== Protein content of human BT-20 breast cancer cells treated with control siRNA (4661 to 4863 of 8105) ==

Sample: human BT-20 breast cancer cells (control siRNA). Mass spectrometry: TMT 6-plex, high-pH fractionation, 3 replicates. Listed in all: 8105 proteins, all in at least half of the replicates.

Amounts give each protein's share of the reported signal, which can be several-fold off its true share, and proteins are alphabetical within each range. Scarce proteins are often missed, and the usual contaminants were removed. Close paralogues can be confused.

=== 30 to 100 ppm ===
gene_name	protein_name
CDK9	Cyclin-dependent kinase 9
COMMD4	COMM domain-containing protein 4
DHX34	Probable ATP-dependent RNA helicase DHX34
DVL3	Segment polarity protein dishevelled homolog DVL-3
HJURP	Holliday junction recognition protein
KIAA2013	Uncharacterized protein KIAA2013
LYN	Tyrosine-protein kinase Lyn
MLLT10	Protein AF-10
NCK1	SH2/SH3 adapter protein NCK1
P2RX4	P2X purinoceptor 4
PDF	Peptide deformylase, mitochondrial
PDK1	[Pyruvate dehydrogenase (acetyl-transferring)] kinase isozyme 1, mitochondrial
PEAK1	Inactive tyrosine-protein kinase PEAK1
PECR	Peroxisomal trans-2-enoyl-CoA reductase
PEX5	Peroxisomal targeting signal 1 receptor
PPM1H	Protein phosphatase 1H
PRDM10	PR domain zinc finger protein 10
QTRT1	Queuine tRNA-ribosyltransferase catalytic subunit 1
RPS6KA4	Ribosomal protein S6 kinase alpha-4
SBNO1	Protein strawberry notch homolog 1
SECISBP2L	Selenocysteine insertion sequence-binding protein 2-like
SENP2	Sentrin-specific protease 2
SMIM20	Small integral membrane protein 20
SORBS3	Vinexin
TAF2	Transcription initiation factor TFIID subunit 2
TGFBR1	TGF-beta receptor type-1
THBS1	Thrombospondin-1
TMEM201	Transmembrane protein 201
UBR7	Putative E3 ubiquitin-protein ligase UBR7
UQCR10	Cytochrome b-c1 complex subunit 9
USP32	Ubiquitin carboxyl-terminal hydrolase 32
WDR74	WD repeat-containing protein 74

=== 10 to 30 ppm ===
gene_name	protein
ABCB10	ATP-binding cassette sub-family B member 10, mitochondrial
ADD2	Beta-adducin
ADGRF1	Adhesion G-protein coupled receptor F1
AGGF1	Angiogenic factor with G patch and FHA domains 1
AKTIP	AKT-interacting protein
ALMS1	Centrosome-associated protein ALMS1
ANKRD50	Ankyrin repeat domain-containing protein 50
AP5M1	AP-5 complex subunit mu-1
APC	Adenomatous polyposis coli protein
APOBEC3C	DNA dC->dU-editing enzyme APOBEC-3C
APTX	Aprataxin
ARFIP2	Arfaptin-2
ATP5F1E	ATP synthase F(1) complex subunit epsilon, mitochondrial
ATRIP	ATR-interacting protein
BABAM1	BRISC and BRCA1-A complex member 1
BCL2L12	Bcl-2-like protein 12
BCORL1	BCL-6 corepressor-like protein 1
BEND3	BEN domain-containing protein 3
BLTP2	Bridge-like lipid transfer protein family member 2
BRMS1L	Breast cancer metastasis-suppressor 1-like protein
BUB1	Mitotic checkpoint serine/threonine-protein kinase BUB1
CAVIN3	Caveolae-associated protein 3
CCDC88A	Girdin
CCNH	Cyclin-H
CDC20	Cell division cycle protein 20 homolog
CDK4	Cyclin-dependent kinase 4
CDS1	Phosphatidate cytidylyltransferase 1
CEMIP2	Cell surface hyaluronidase CEMIP2
CEP192	Centrosomal protein of 192 kDa
CEP85	Centrosomal protein of 85 kDa
CGGBP1	CGG triplet repeat-binding protein 1
CLCN2	Chloride channel protein 2
CNOT6	CCR4-NOT transcription complex subunit 6
CNOT7	CCR4-NOT transcription complex subunit 7
COASY	Bifunctional coenzyme A synthase
COMMD6	COMM domain-containing protein 6
DCAF6	DDB1- and CUL4-associated factor 6
DHX33	ATP-dependent RNA helicase DHX33
DIAPH3	Protein diaphanous homolog 3
EIF2B5	Translation initiation factor eIF2B subunit epsilon
FBXO22	F-box only protein 22
FHIP1B	FHF complex subunit HOOK-interacting protein 1B
FN3K	Fructosamine-3-kinase
FRMD6	FERM domain-containing protein 6
GALK2	N-acetylgalactosamine kinase
GALNT11	Polypeptide N-acetylgalactosaminyltransferase 11
GIT2	ARF GTPase-activating protein GIT2
GMPPA	Mannose-1-phosphate guanylyltransferase regulatory subunit alpha
GRK2	Beta-adrenergic receptor kinase 1
GTF2H4	General transcription factor IIH subunit 4
GXYLT1	Glucoside xylosyltransferase 1
HDAC4	Histone deacetylase 4
HECTD4	Probable E3 ubiquitin-protein ligase HECTD4
HTRA2	Serine protease HTRA2, mitochondrial
IAH1	Isoamyl acetate-hydrolyzing esterase 1 homolog
ICE2	Little elongation complex subunit 2
IFITM3	Interferon-induced transmembrane protein 3
IFT122	Intraflagellar transport protein 122 homolog
IFT27	Intraflagellar transport protein 27 homolog
ING3	Inhibitor of growth protein 3
INTS14	Integrator complex subunit 14
IPO8	Importin-8
ISCA2	Iron-sulfur cluster assembly 2 homolog, mitochondrial
IXL	Intersex-like (Drosophila)
KCMF1	E3 ubiquitin-protein ligase KCMF1
KDM5A	Lysine-specific demethylase 5A
KRIT1	Krev interaction trapped protein 1
L3MBTL2	Lethal(3)malignant brain tumor-like protein 2
LAMTOR3	Ragulator complex protein LAMTOR3
LSM7	U6 snRNA-associated Sm-like protein LSm7
LYSMD2	LysM and putative peptidoglycan-binding domain-containing protein 2
MBLAC2	Acyl-coenzyme A thioesterase MBLAC2
MCRS1	Microspherule protein 1
MED22	Mediator of RNA polymerase II transcription subunit 22
MED6	Mediator of RNA polymerase II transcription subunit 6
MIF	Macrophage migration inhibitory factor
MLF2	Myeloid leukemia factor 2
MRPL55	Large ribosomal subunit protein mL55
MRPS16	Small ribosomal subunit protein bS16m
MTMR3	Phosphatidylinositol-3,5-bisphosphate 3-phosphatase MTMR3
MYBL2	Myb-related protein B
NDUFS6	NADH dehydrogenase [ubiquinone] iron-sulfur protein 6, mitochondrial
NEMP1	Nuclear envelope integral membrane protein 1
NID1	Nidogen-1
NOP53	Ribosome biogenesis protein NOP53
NOSIP	Nitric oxide synthase-interacting protein
NRM	Nurim
ORC4	Origin recognition complex subunit 4
OSBPL10	Oxysterol-binding protein-related protein 10
PAAF1	Proteasomal ATPase-associated factor 1
PANK2	Pantothenate kinase 2, mitochondrial
PCNX3	Pecanex-like protein 3
PDPK1	3-phosphoinositide-dependent protein kinase 1
PEF1	Peflin
PGK2	Phosphoglycerate kinase 2
PHF10	PHD finger protein 10
PHF8	Histone lysine demethylase PHF8
PHRF1	PHD and RING finger domain-containing protein 1
PIAS4	E3 SUMO-protein ligase PIAS4
PLPP2	Phospholipid phosphatase 2
POLR3E	DNA-directed RNA polymerase III subunit RPC5
POMGNT1	Protein O-linked-mannose beta-1,2-N-acetylglucosaminyltransferase 1
POTEJ	POTE ankyrin domain family member J
PPP2R1B	Serine/threonine-protein phosphatase 2A 65 kDa regulatory subunit A beta isoform
PRKACB	cAMP-dependent protein kinase catalytic subunit beta
RABAC1	Prenylated Rab acceptor protein 1
RASA2	Ras GTPase-activating protein 2
REEP3	Receptor expression-enhancing protein 3
REEP6	Receptor expression-enhancing protein 6
RERE	Arginine-glutamic acid dipeptide repeats protein
REST	RE1-silencing transcription factor
RETREG2	Reticulophagy regulator 2
RHBDF2	Inactive rhomboid protein 2
RNF170	E3 ubiquitin-protein ligase RNF170
RNF2	E3 ubiquitin-protein ligase RING2
RNGTT	mRNA-capping enzyme
RPIA	Ribose-5-phosphate isomerase
RPP40	Ribonuclease P protein subunit p40
SBF1	Myotubularin-related protein 5
SGF29	SAGA-associated factor 29
SGPP1	Sphingosine-1-phosphate phosphatase 1
SHB	SH2 domain-containing adapter protein B
SLBP	Histone RNA hairpin-binding protein
SLC25A35	Solute carrier family 25 member 35
SLC30A9	Proton-coupled zinc antiporter SLC30A9, mitochondrial
SMIM12	Small integral membrane protein 12
SMYD3	Histone-lysine N-methyltransferase SMYD3
SOX13	Transcription factor SOX-13
SPCS3	Signal peptidase complex subunit 3
ST6GAL1	Beta-galactoside alpha-2,6-sialyltransferase 1
STAG1	Cohesin subunit SA-1
STAP2	Signal-transducing adaptor protein 2
STK25	Serine/threonine-protein kinase 25
STX17	Syntaxin-17
STXBP5	Syntaxin-binding protein 5
SYVN1	E3 ubiquitin-protein ligase synoviolin
TDRD3	Tudor domain-containing protein 3
TEFM	Transcription elongation factor, mitochondrial
THG1L	Probable tRNA(His) guanylyltransferase
TIAL1	Nucleolysin TIAR
TIGAR	Fructose-2,6-bisphosphatase TIGAR
TIMM23	Mitochondrial import inner membrane translocase subunit Tim23
TIMM8B	Mitochondrial import inner membrane translocase subunit Tim8 B
TM7SF2	Delta(14)-sterol reductase TM7SF2
TMPPE	Transmembrane protein with metallophosphoesterase domain
TRAPPC4	Trafficking protein particle complex subunit 4
TRIM38	E3 ubiquitin-protein ligase TRIM38
TRIM5	Tripartite motif-containing protein 5
TRMT2A	tRNA (uracil-5-)-methyltransferase homolog A
TSEN34	tRNA-splicing endonuclease subunit Sen34
TTF1	Transcription termination factor 1
TTYH3	Protein tweety homolog 3
TXNL4A	Thioredoxin-like protein 4A
UBE2G1	Ubiquitin-conjugating enzyme E2 G1
UBE2R2	Ubiquitin-conjugating enzyme E2 R2
UBE2T	Ubiquitin-conjugating enzyme E2 T
UBN2	Ubinuclein-2
UFM1	Ubiquitin-fold modifier 1
USP43	Ubiquitin carboxyl-terminal hydrolase 43
VEZF1	Vascular endothelial zinc finger 1
VKORC1	Vitamin K epoxide reductase complex subunit 1
VMA12	Vacuolar ATPase assembly protein VMA12
VPS37B	Vacuolar protein sorting-associated protein 37B
VTCN1	V-set domain-containing T-cell activation inhibitor 1
WNT5A	Protein Wnt-5a
YPEL5	Protein yippee-like 5
ZBED5	Zinc finger BED domain-containing protein 5
ZDHHC20	Palmitoyltransferase ZDHHC20
ZMYM1	Zinc finger MYM-type protein 1
ZNF121	Zinc finger protein 121
ZNF830	Zinc finger protein 830